Sus scrofa PMPCA (Alpha-MPP)

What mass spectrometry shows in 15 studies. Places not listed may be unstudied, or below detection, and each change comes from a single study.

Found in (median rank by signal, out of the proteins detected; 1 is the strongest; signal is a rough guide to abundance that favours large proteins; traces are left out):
- anterior pituitary cells [#440 of 6400 (1 study)]
- heart [#600 of 2400 (1 study)]
- granulosa cells [#710 of 3100 (1 study)]
- kidney [#830 of 3300 (1 study)]
- pancreatic ductal organoids [#1500 of 8300 (1 study)]
- longissimus dorsi muscle [#1200 of 5100 (1 study)]
- liver [#1400 of 5600 (1 study)]
- lung [#2000 of 4600 (1 study)]
- IPEC-J2 cells (Sus scrofa with Salmonella enterica) [#1400 of 2100 (1 study)]
- endometrium [#2400 of 5100 (1 study)]
- lung [#2600 of 6100 (1 study)]
- pancreas [#2700 of 6500 (2 studies, 1600 to 3900)]
- caudate nucleus [#2500 of 5100 (1 study)]
- cerebral cortex [#2400 of 4600 (1 study)]
- skeletal muscle [#2000 of 3000 (1 study)]

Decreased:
- 6 months vs 0 months old, large-body Lijiang pigs — longissimus dorsi muscle of large-body Lijiang pigs — 1.5x (n=3)
- 6 months vs 0 months old, small-body Lijiang pigs — longissimus dorsi muscle of small-body Lijiang pigs — 2.3x (n=3)